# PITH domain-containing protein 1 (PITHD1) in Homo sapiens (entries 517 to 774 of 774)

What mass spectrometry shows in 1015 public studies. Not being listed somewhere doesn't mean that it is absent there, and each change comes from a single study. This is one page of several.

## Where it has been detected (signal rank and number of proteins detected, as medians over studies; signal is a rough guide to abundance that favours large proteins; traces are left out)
- TT cells	no. 3600 of 8100 (1 study)
- SKM-1 cells	no. 3100 of 6000 (1 study)
- bone marrow mesenchymal progenitor cells	no. 2400 of 3500 (1 study)
- SNU-423 cells	no. 3300 of 6600 (1 study)
- dental pulp stem cells	no. 2700 of 4400 (1 study)
- SIG-M5 cells	no. 3100 of 5800 (1 study)
- giant cell tumor of bone cells	no. 3400 of 7000 (1 study)
- skin-derived mast cells	no. 2600 of 4100 (1 study)
- NB1 cells	no. 3800 of 8300 (2 studies, 3200 to 4300)
- RPE1 cells	no. 2800 of 4600 (3 studies, 2000 to 3400)
- fibroblasts	no. 3400 of 6800 (5 studies, 2700 to 5000)
- cancer cell lines	no. 3500 of 6900 (2 studies, 3200 to 3700)
- lung tumor	no. 3100 of 5700 (4 studies, 1800 to 4600)
- AC16 cells (Homo sapiens with Severe acute respiratory syndrome coronavirus 2)	no. 2800 of 4400 (1 study)
- HLE-B3 cells	no. 2800 of 4600 (1 study)
- ARPE-19 cells	no. 3400 of 6600 (2 studies, 3000 to 3700)
- bone marrow mesenchymal stem cells	no. 3100 of 5500 (2 studies, 2700 to 3500)
- MM6 cells	no. 3200 of 5900 (1 study)
- SW1990 cells	no. 3500 of 7000 (1 study)
- A549 cells	no. 3600 of 7400 (16 studies, middle half 3200 to 4200)
- brain microvascular endothelial cells	no. 3000 of 5100 (4 studies, 2400 to 3700)
- OPM-2 cells	no. 3800 of 8100 (1 study)
- SK-N-SH cells (Homo sapiens with Severe acute respiratory syndrome coronavirus 2)	no. 2900 of 4600 (1 study)
- THP-1 cells	no. 3300 of 5900 (8 studies, middle half 2600 to 3400)
- glioblastoma cells	no. 3600 of 7200 (3 studies, 1700 to 3700)
- monocyte-derived mature dendritic cells (Homo sapiens with Human alphaherpesvirus 2)	no. 2700 of 3800 (1 study)
- IGROV1 cells	no. 3100 of 5200 (1 study)
- tumor-associated macrophages	no. 2900 of 4700 (2 studies, 1600 to 4300)
- LP-1 cells	no. 3900 of 8100 (1 study)
- occipital artery	no. 2800 of 4200 (1 study)
- HepAD38 cells	no. 2900 of 4400 (1 study)
- 1BR3-hTERT cells	no. 3700 of 7400 (1 study)
- keratinocytes	no. 2800 of 4100 (4 studies, 1800 to 3000)
- NIH:OVCAR-3 cells	no. 3000 of 4900 (1 study)
- PNT1A cells	no. 3200 of 5300 (1 study)
- OCI-AML5 cells	no. 3400 of 5900 (1 study)
- Caco-2 cells (Homo sapiens with Severe acute respiratory syndrome coronavirus 2)	no. 3500 of 6300 (2 studies, 3200 to 3700)
- A549-ACE2 cells	no. 3300 of 5700 (3 studies, 2400 to 3500)
- A549 cells (Homo sapiens with Influenza B virus)	no. 3200 of 5300 (1 study)
- mesangial cells	no. 3600 of 6800 (1 study)
- TEX cells	no. 3600 of 6800 (1 study)
- temporal artery	no. 2900 of 4200 (1 study)
- Hep3B2.1-7 cells	no. 3600 of 6600 (1 study)
- KGN cells	no. 2800 of 4100 (1 study)
- mammary epithelial and breast cancer cell lines	no. 2900 of 4300 (1 study)
- luminal progenitor cells	no. 3400 of 5800 (1 study)
- A549-hACE2 cells (Homo sapiens with Severe acute respiratory syndrome coronavirus 2)	no. 3600 of 6700 (1 study)
- SK-N-BE(2) cells	no. 3700 of 6800 (2 studies, 3300 to 4100)
- bone marrow mesenchymal stromal cells	no. 3400 of 5800 (1 study)
- iPSC-derived cardiac cells	no. 3700 of 6800 (1 study)
- MRC-5 cells	no. 3500 of 5900 (1 study)
- astrocytes (Homo sapiens with Severe acute respiratory syndrome coronavirus 2)	no. 3400 of 5600 (1 study)
- EA.hy926 cells	no. 4000 of 7900 (2 studies, 3400 to 4700)
- mesenchymal stem cells	no. 3900 of 7500 (1 study)
- iPSC-derived neuronal cells	no. 4000 of 7600 (1 study)
- A549-ACE2 cells (Homo sapiens with Severe acute respiratory syndrome-related coronavirus)	no. 3400 of 5700 (1 study)
- A549-hACE2 cells	no. 3800 of 6700 (1 study)
- tumor	no. 3600 of 6200 (1 study)
- Ishikawa cells	no. 3400 of 5400 (2 studies, 2500 to 4300)
- urothelial cells	no. 4000 of 7500 (1 study)
- HEK293T cells (Homo sapiens with Severe acute respiratory syndrome coronavirus 2)	no. 3400 of 5200 (1 study)
- A-498 cells	no. 4000 of 7400 (1 study)
- ovarian clear cell carcinoma cells	no. 3600 of 6100 (1 study)
- tonsil	no. 3300 of 5000 (1 study)
- urothelial cells (Homo sapiens with BK polyomavirus)	no. 4000 of 7500 (1 study)
- SNU-C5 cells (Homo sapiens with Escherichia coli)	no. 4400 of 9100 (1 study)
- head and neck squamous cell carcinoma tumor	no. 4500 of 9200 (1 study)
- astrocytes (Homo sapiens with Human immunodeficiency virus 1 with Severe acute respiratory syndrome coronavirus 2)	no. 3500 of 5600 (1 study)
- SU.86.86 cells	no. 4200 of 7900 (1 study)
- Calu-3 cells (Homo sapiens with Severe acute respiratory syndrome coronavirus 2)	no. 4100 of 7400 (3 studies, 4000 to 4300)
- HCCLM3 cells	no. 3600 of 5800 (1 study)
- A549 cells (Homo sapiens with Influenza A virus)	no. 4000 of 7300 (2 studies, 2800 to 5200)
- HBEC3-KT cells	no. 3200 of 4600 (1 study)
- OCI-AML2 cells	no. 3700 of 6100 (1 study)
- HPAF-II cells	no. 3400 of 4900 (1 study)
- SNU-C5 cells	no. 4300 of 8000 (1 study)
- MRC-5 cells (Homo sapiens with Simian adenovirus Y25 with Severe acute respiratory syndrome coronavirus 2)	no. 3700 of 5900 (1 study)
- BE(2)-C cells	no. 4100 of 7400 (1 study)
- LGG275 astrocytoma cells	no. 3500 of 5300 (1 study)
- T47D cells	no. 3800 of 6400 (2 studies, 3400 to 4300)
- cultured breast cell line	no. 4000 of 6900 (1 study)
- HFFF2 cells (Homo sapiens with Human betaherpesvirus 5)	no. 4000 of 6800 (1 study)
- hepatic stellate cells	no. 3900 of 6400 (1 study)
- KYSE-270 cells	no. 4400 of 8300 (1 study)
- fibroblasts (Homo sapiens with Human betaherpesvirus 5)	no. 4000 of 6900 (1 study)
- low-grade serous ovarian carcinoma cell lines	no. 3600 of 5500 (1 study)
- BT-20 cells	no. 3900 of 6000 (2 studies, 2400 to 5400)
- renal proximal tubular epithelial cells	no. 4300 of 7500 (1 study)
- placenta barrier model	no. 4200 of 7000 (1 study)
- OE33 cells	no. 3700 of 5500 (1 study)
- iPSC-derived retinal pigment epithelium	no. 4400 of 7600 (1 study)
- Calu-3 cells	no. 4400 of 7400 (2 studies, 4200 to 4600)
- DKFZ-BT40 cells	no. 3800 of 5600 (1 study)
- TIG-3 cells	no. 4200 of 6700 (1 study)
- renal proximal tubular epithelial cells (Homo sapiens with BK polyomavirus)	no. 4500 of 7500 (1 study)
- HFFF2 cells	no. 4200 of 6700 (1 study)
- RCC4 cells	no. 4100 of 6300 (1 study)
- IMR-90 cells	no. 4500 of 7500 (1 study)
- HMC3 cells	no. 4800 of 8200 (1 study)
- AsPC-1 cells	no. 4300 of 6700 (1 study)
- valve interstitial cells	no. 4700 of 7600 (1 study)
- PSN1 cells	no. 5100 of 8900 (1 study)
- HPAC cells	no. 4200 of 6100 (1 study)
- MEL202 R625G-DEG cells	no. 4800 of 7900 (1 study)
- MCF7 and T47D cells	no. 4700 of 7400 (1 study)
- OV231 cells	no. 4600 of 7200 (1 study)
- fibroblasts (Homo sapiens with Murine respirovirus)	no. 4700 of 7300 (1 study)
- LS1034 cells	no. 4900 of 7900 (1 study)
- NCI-H660 cells	no. 5500 of 9500 (1 study)
- HaCaT cells (Homo sapiens with Human alphaherpesvirus 1)	no. 4600 of 6600 (1 study)
- LM2 cells	no. 4900 of 7400 (1 study)
- JJN-3 cells	no. 5400 of 8400 (1 study)
- D283 Med cells	no. 6700 of 9600 (1 study)

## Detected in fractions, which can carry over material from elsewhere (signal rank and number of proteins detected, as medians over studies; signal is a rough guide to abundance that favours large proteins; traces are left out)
- hippocampus, lysis buffer extract	no. 490 of 4300 (1 study)
- blood, depleted of abundant proteins	no. 200 of 710 (1 study)
- red blood cells, membranes	no. 220 of 770 (2 studies, 130 to 320)
- hemodialysis filter membrane eluate, eluate	no. 280 of 1000 (1 study)
- MDS-L cells, nucleus	no. 440 of 2400 (1 study)
- HPDE cells, culture medium	no. 420 of 2000 (1 study)
- glioblastoma cells, culture medium	no. 480 of 2300 (1 study)
- white matter, extracellular vesicles	no. 600 of 3500 (1 study)
- SW480 cells, culture medium	no. 740 of 5100 (1 study)
- colorectal cancer organoids, culture medium	no. 690 of 3700 (1 study)
- cerebral cortex, synaptoneurosomes	no. 840 of 5400 (1 study)
- retina, lysis buffer extract	no. 800 of 4400 (1 study)
- MDA-MB-468 cells, culture medium	no. 610 of 2400 (1 study)
- substantia nigra, neuromelanin granules	no. 530 of 1800 (1 study)
- COLO 205 cells, culture medium	no. 610 of 2200 (1 study)
- hippocampus, RIPA buffer extract	no. 940 of 4200 (1 study)
- HEK293 cells, cytosol	no. 890 of 3500 (1 study)
- LS1034 cells, culture medium	no. 1200 of 5700 (1 study)
- HEK293F cells, cytoplasm	no. 1400 of 5700 (1 study)
- retina, RIPA buffer extract	no. 1300 of 4600 (1 study)
- HBEC34-KT cells, culture medium	no. 1300 of 5000 (1 study)
- HEK293 cells, soluble fraction	no. 1200 of 4200 (1 study)
- angular gyrus, sarkosyl-insoluble fraction	no. 1700 of 7500 (1 study)
- spinal cord, synaptoneurosomes	no. 1700 of 5500 (1 study)
- engineered vascular tissue, soluble extract	no. 2200 of 8100 (1 study)

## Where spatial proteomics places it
- cytosol	U2OS cells, SGBS adipocytes, SGBS preadipocytes, iNeurons, iPSC-CMs, A549 cells
- proteasome	Flp-In 293 cells, HEK293 cells

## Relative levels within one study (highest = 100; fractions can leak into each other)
- haematopoietic and lymphoid cancer cell lines 100, soft tissue cancer cell lines 66, prostate cancer cell lines 65, stomach cancer cell lines 64, down to biliary tract cancer cell lines 36
- UT-7 cells 100, HEL92.1.7 cells 94, SD-1 cells 63, U-937 cells 62, down to OCI-AML2 cells 22
- COR-L24 cells 100, TT cells 86, SU.86.86 cells 58, KYSE-270 cells 49
- subplate 100, cerebellar cortex 87, spinal cord 72, cerebellar white matter 65, down to dorsal subventricular zone 36
- SNU-182 cells 100, HuH-6 cells 99, SNU-387 cells 98, HLF cells 63, down to Huh7 cells 34
- K562 cells 100, Jurkat cells 53, BLM cells 37, SK-MEL-2 cells 31, down to SK-MEL-147 cells 14
- PANC-1 cells 100, SW1990 cells 43, AsPC-1 cells 25, HPAC cells 24, down to Panc 10.05 cells 6
- K562 cells 100, Jurkat cells 43, RKO cells 35, GAMG cells 25, down to MCF7 cells 5
- SNU-182 cells 100, Huh-6 cells 99, SNU-387 cells 97, HLF cells 63, down to PH5CH-LTm cells 34
- NCI-H23 cells culture medium 100, NCI-H1975 cells culture medium 71, NCI-H1437 cells culture medium 35
- KURAMOCHI cells 100, OVSAHO cells 73, CaOV3 cells 69, JHOC-5 cells 69, down to IGROV1 cells 34
- K562 cells 100, MOLM-16 cells 84, NOMO-1 cells 35

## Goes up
- PeS-9 (4 µM, 48 h) vs DMSO vehicle, in human 22Rv1 prostate cancer cells: 1.8x (n=3)
- riboflavin-deficient vs 1 µM riboflavin medium, 144 h, in human A375 melanoma cells: 1.6x (n=5)
- NS1 G184R vs NS1 G184 virus (F103/M106 background), in human A549 cells: 2.3x (n=6)
- about 31-33 weeks vs about 20 weeks of gestation, in albumin-depleted amniotic fluid from pregnant women: 1.3x (n=7)
- SARS-CoV-2 infection (24 h) vs mock, in human Calu-3 cells: 1.7x (n=3)
- STBD1 siRNA knockdown vs control siRNA, in human clear cell renal cell carcinoma (ccRCC) cell line cells: 1.6x (n=3)
- day 70 vs day 0 of differentiation, in human cerebral organoids derived from stem cells: 1.4x (n=4)
- day 120 vs day 0 of differentiation, in human cerebral organoids derived from stem cells: 1.5x (n=4)
- cortical organoids (IDMA medium) vs undifferentiated iPSCs, in 10-week cortical organoids differentiated from human induced pluripotent stem cells vs human induced pluripotent stem cells (UCLiOO017-A-1 line): 4.7x (n=3)
- covalent PIN1 inhibitor CL41 vs DMSO, in cultured human cells: 1.5x (n=2)
- covalent PIN1 inhibitor CL71 vs DMSO, in cultured human cells: 1.3x (n=2)
- FBL knockdown vs scrambled control, 48 h, in cultured human cells: 1.4x (n=3)
- FBL knockdown vs scrambled control, 96 h, in cultured human cells: 1.6x (n=3)
- 120 days of differentiation vs undifferentiated stem cells, in human neocortex-derived neuroepithelial stem cell cultures: 1.7x (n=2)
- orthochromatic stage vs polychromatophilic stage, in FACS-sorted erythroid cells from in vitro differentiation of human CD34+ hematopoietic stem and progenitor cells: 1.9x (n=4)
- MG132 vs DMSO in cysteine-free medium, in human HEK293T cells: 2.1x (n=4)
- MLN4924 vs DMSO in cysteine-free medium, in human HEK293T cells: 1.6x (n=4)
- day 7 vs day 0 of differentiation, in human imBMEP-A immortalized bone marrow erythroid progenitor cells: 2.7x (n=8)
- Inflachromene (5 days) vs untreated, in proliferative early-passage human IMR90 lung fibroblasts: 1.8x (n=3)
- Ngn2-induced neurons (18 days) vs hiPSCs, in human hiPSC-derived Ngn2-induced neurons vs human hiPSCs: 1.7x (n=2)
- day 15 vs day 9 of differentiation, in human iPSC-derived NGN2-induced glial-free excitatory neurons (igNeurons) differentiated from iPSCs: 1.6x (n=3)
- day 40 neurons vs undifferentiated iPSCs, in human iPSC-derived NGN2-induced glial-free excitatory neurons (igNeurons) differentiated from iPSCs: 2.6x (n=3)
- day 14 of neuronal induction vs undifferentiated iPSCs, in human iPSC-derived cells carrying doxycycline-inducible NGN2, cultured feeder-free: 2x (n=3)
- iPSC 201B7 vs parental dermal fibroblasts, in human induced pluripotent stem cells 201B7 vs human dermal fibroblasts HDF1388 in culture: 3x (n=3)
- day 21 of neuronal differentiation vs undifferentiated iPSCs, in human KOLF2.1J iPSCs differentiated into neurons in culture: 2.1x (n=5)
- day 28 of neuronal differentiation vs undifferentiated iPSCs, in human KOLF2.1J iPSCs differentiated into neurons in culture: 2x (n=5)
- ATP6V1E1 knockdown vs non-targeting control, in lysosomes isolated by Lyso-IP from human K562 CRISPRi cells (total lysosomal extract): 1.6x (n=3)
- day 34 vs day 22 of differentiation, in kidney organoids differentiated from human induced pluripotent stem cells: 1.7x (n=3)
- day 15 of differentiation vs day 0, wild type, in human LUHMES cells differentiated towards neurons in culture: 1.7x (n=3)
- TR-57 (150 nM, 48 h) vs DMSO vehicle, in human MDA-MB-231 triple-negative breast cancer cells: 1.7x (n=11)
- formalin-fixed paraffin-embedded vs fresh frozen preservation, in WHO grade I meningioma tumour tissue from patients: 2.1x (n=8)
- 100 nM crenolanib vs DMSO control, in extracellular vesicles secreted by human MOLM-14 acute myeloid leukemia cells: 1.6x (n=3)
- 10 nM crenolanib plus 50 nM HPI-1 vs DMSO control, in extracellular vesicles secreted by human MOLM-14 acute myeloid leukemia cells: 1.6x (n=3)
- 5 uM brequinar (24 h) vs DMSO, in human PaTu-8988T pancreatic cancer cells: 1.3x (n=3)
- palbociclib alone (enlarged) vs palbociclib plus Torin1 for 6 days, in human RPE1 cells arrested in G1 with palbociclib: 1.4x (n=3)
- differentiated vs undifferentiated, wild type, in human SH-SY5Y neuroblastoma cells: 1.5x (n=3)
- abrocitinib 4 weeks vs before treatment, lesional skin, in skin tape strips from adults with moderate-to-severe atopic dermatitis, abrocitinib arm: 1.6x (n=11)
- MZ1-resistant vs parental, in human SUM159 breast cancer cells: 1.8x (n=4)
- postoperative leakage vs no leakage, day 1 after surgery, in postoperative abdominal drain fluid from patients after pancreatic surgery: 2x (n=14)
- postoperative leakage vs no leakage, day 3 after surgery, in postoperative abdominal drain fluid from patients after pancreatic surgery: 1.7x (n=14)
- recipients 4 weeks after transplantation vs donors before transplantation, in urine of people in living kidney transplantation: 2.9x (n=23)
- reconditioning with whole blood vs decellularized, in tissue-engineered human veins: 1.6x (n=15)

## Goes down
- 6 Gy irradiation (48 h) vs untreated, in PBRM1 knockout cells, in human 1BR3-hTERT immortalized fibroblasts: 1.5x (n=2)
- EBV infection (2 days) vs uninfected, in primary B cells isolated from human peripheral blood and cultured: 1.5x (n=3)
- EBV infection (4 days) vs uninfected, in primary B cells isolated from human peripheral blood and cultured: 1.8x (n=3)
- EBV infection (7 days) vs uninfected, in primary B cells isolated from human peripheral blood and cultured: 1.9x (n=3)
- EBV infection (14 days) vs uninfected, in primary B cells isolated from human peripheral blood and cultured: 1.9x (n=3)
- EBV infection (28 days) vs uninfected, in primary B cells isolated from human peripheral blood and cultured: 2x (n=3)
- triple-negative breast tumor vs matched adjacent non-tumor tissue, in surgically resected breast tissue from patients with triple-negative breast cancer: 1.6x (n=9)
- development group (neonates and infants) vs children and adults, in brain microvessels isolated from post-mortem human cortex: 4.8x (n=10)
- Plasmax vs DMEM culture medium, in human CRL-1620 brain cancer cells: quantified only in DMEM (n=3)
- toxic epidermal necrolysis vs healthy skin, in pan-cytokeratin-positive keratinocytes laser-microdissected from FFPE skin biopsies of people: 1.6x (n=5)
- active eosinophilic esophagitis vs controls without active disease, in esophageal biopsies from people: 2.6x (n=15)
- Barrett's esophagus vs normal esophagus, in esophageal biopsies from humans: 1.9x (n=5)
- neoplastic parenchyma vs histologically healthy acinar parenchyma, in microdissected parenchymal regions of pancreas from pancreatic ductal adenocarcinoma patients: 2.4x (n=9)
- indisulam (24 h) vs DMSO, in human HCT116 cells: 1.7x (n=6)
- induced hepatocytes vs iPSCs, both control, in induced hepatocytes differentiated from human iPSCs in culture vs human induced pluripotent stem cells: 2.2x (n=5)
- day 2 vs day 0 of neuronal differentiation, in H9 human embryonic stem cells differentiating into induced neurons by NGN2 induction: 1.3x (n=2)
- day 7 of neuronal differentiation vs undifferentiated iPSCs, in human KOLF2.1J iPSCs differentiated into neurons in culture: 2.4x (n=5)
- day 3 vs day 0 of doxycycline-induced NGN3 differentiation, in human NGN3-inducible iPSC-derived neurons (NGN3m line) differentiated in culture: quantified only in Day 0 (n=3)
- day 5 vs day 0 of doxycycline-induced NGN3 differentiation, in human NGN3-inducible iPSC-derived neurons (NGN3m line) differentiated in culture: quantified only in Day 0 (n=3)
- HSV-1 (MOI 0.1, 5 days) vs mock infection, in human iPSC-derived (KOLF2.1J) neurons differentiated for 21 days: 1.8x (n=3)
- HSV-1 (MOI 1, 5 days) vs mock infection, in human iPSC-derived (KOLF2.1J) neurons differentiated for 21 days: 2.3x (n=3)
- day 7 of differentiation vs day 0 iPSCs, in human Ff-I01 iPSCs differentiated into hepatocyte-like cells in 2D culture: 1.7x (n=3)
- day 9 of differentiation vs day 0 iPSCs, in human Ff-I01 iPSCs differentiated into hepatocyte-like cells in 2D culture: 1.5x (n=3)
- day 11 of differentiation vs day 0 iPSCs, in human Ff-I01 iPSCs differentiated into hepatocyte-like cells in 2D culture: 2.1x (n=3)
- day 13 of differentiation vs day 0 iPSCs, in human Ff-I01 iPSCs differentiated into hepatocyte-like cells in 2D culture: 2.5x (n=3); this study has 2 more such comparisons
- apical-out suspension culture vs Matrigel culture, both in differentiation medium for 6 days, in human jejunal enteroids derived from adult stem cells: 2.2x (n=4)
- chronic BRAF-inhibitor resistant vs parental, both DMSO-treated, in human K029A melanoma cells: 1.8x (n=3)
- MALAT1 knockdown vs negative control, in human LM3 hepatocellular carcinoma cells: quantified only in control (n=3)
- M1 polarization (LPS + IFN-gamma) vs M2 polarization (IL-4 + IL-13), in in vitro polarized macrophages derived from blood monocytes of healthy donors: 5x (n=3)
- day 10 vs day 1 of differentiation, with IGF1, in primary human myotubes differentiated in culture from skeletal muscle myoblasts in serum-free medium: 1.7x (n=4)
- doxycycline-induced CDS2 knockout vs DMSO vehicle, in human OMM2.5 uveal melanoma cells expressing Cas9 with a doxycycline-inducible CDS2 sgRNA: 1.7x (n=3)
- 500 nM brequinar (7 days) vs DMSO, in human PaTu-8902 pancreatic cancer cells: 1.5x (n=3)
- signet ring carcinoma cells vs non-cancerous epithelial cells, in laser-microdissected cells from formalin-fixed prostate tissue of a patient with signet ring cell carcinoma: 1.8x (n=3)
- blood frozen at -80 °C for 21 days vs fresh, extruded vesicles, in erythrocyte membrane vesicles extruded from ghosts of human donor erythrocytes: 2.2x (n=3)
- 10 µM TBBPS vs DMSO (4 days), in in vitro differentiated human SGBS adipocytes: 1.8x (n=4)
- retinoic acid in 10% FBS for 6 days vs undifferentiated, in human SH-SY5Y neuroblastoma cells: 1.9x (n=3)
- retinoic acid then retinoic acid plus TPA in 10% FBS for 6 days vs undifferentiated, in human SH-SY5Y neuroblastoma cells: 2x (n=3)

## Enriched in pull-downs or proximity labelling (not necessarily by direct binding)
- PHB2-BirA*-Flag pull-down vs BirA*-Flag alone, in streptavidin pull-downs from human cultured cells expressing BirA*-Flag fusions: 5.6x (n=3)
- RPN11-tag pull-down vs untagged wild-type control, both crosslinked, in streptavidin pull-downs from human HCT116 cells: quantified only in RPN11 bait (n=2)
- RPN1-biotin pull-down vs untagged wild-type control, not cross-linked, in streptavidin pull-downs from human HCT116 cells: 18x (n=2)
- biotin-tagged PSMB4 pull-down vs untagged wild-type control, both crosslinked, in streptavidin pull-downs from in situ SDA-photo-crosslinked human HCT116 cells: 6.1x (n=3)
- GFP-VPS4a pull-down vs GFP control pull-down, in anti-GFP pull-downs from human U2OS cells: 5.6x (n=3)

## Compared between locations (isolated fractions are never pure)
- late vs early endosomes, infected without amphotericin B, in Homo sapiens A549 cells: 2.2x higher (n=3)
- density fraction 4 (endo-lysosomal-enriched EVs) vs fraction 1 (plasma membrane-enriched EVs), in extracellular vesicles isolated by density gradient from postmortem brain tissue of individuals with Alzheimer's disease: 1.9x lower (n=8)
- density fraction 7 (mitochondria-enriched EVs) vs fraction 4 (endo-lysosomal-enriched EVs), in extracellular vesicles isolated by density gradient from postmortem brain tissue of individuals with Alzheimer's disease: 1.8x lower (n=8)
- density fraction 8 vs fraction 1, in extracellular vesicles isolated by density gradient from postmortem brain tissue of individuals with Alzheimer's disease: 2.9x lower (n=5)
- immune-enriched vs tumor-enriched cellular neighborhood, in archival FFPE triple-negative breast cancer tissue, laser-microdissected cellular neighborhoods: 1.7x higher (n=4)
- nucleus vs cytosol, resting cells, in Homo sapiens CD4+ T cells: 3.4x lower (n=3)
- membrane/organelle fraction vs cytosol, resting cells, in Homo sapiens CD4+ T cells: 2.7x lower (n=3)
- isolated cerebral vessels vs bulk cortical tissue, in cortical brain tissue of healthy adult humans: 6.5x lower (n=4)
- fibroblastic foci vs IPF alveoli, in laser-capture microdissected formalin-fixed lung tissue from humans: 5.7x lower (n=12)
- tumor cell regions vs cancer-associated fibroblast regions, in Homo sapiens: 2x lower (n=3)
- HT-29 cells vs iPSCs, in Homo sapiens: 1.6x higher (n=3)
- hiPS cells vs HEK293 cells, both carrying inducible KRAB-dCas9, in Homo sapiens: 2.1x lower (n=3)
- neurites vs somata, wild-type ZNF804A, in Homo sapiens iPSC-derived cortical neurons: 1.7x higher (n=5)
- KURAMOCHI vs NIHOVCAR3 cells, in Homo sapiens: 2.6x higher (n=6)
- liver sinusoidal endothelial cells vs hepatocytes, in Homo sapiens: 5.3x higher (n=3)
- nucleus vs whole cell input, in human neural stem cells: 1.6x lower (n=4)
- nucleus vs cytosol, in human neural stem cells: 1.8x lower (n=4)
- hSYN1::dTomato+ neurons vs SOX2::EGFP+ progenitors at day 90, in Homo sapiens: 1.6x higher (n=3)
- hSYN1::dTomato+ neurons vs SOX2::EGFP+ progenitors at day 120, in Homo sapiens: 1.6x higher (n=3)
- stroma vs tumor epithelium, in Homo sapiens: 1.6x higher (n=15)
- RKO cells vs iPSCs, in Homo sapiens: 1.6x higher (n=3)

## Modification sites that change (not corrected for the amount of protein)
- T204 phosphorylation (Q9GZP4): 30 min anti-IgM stimulation vs unstimulated, both with DMSO solvent, in human BL-2 Burkitt lymphoma cells: 1.7x lower (n=2)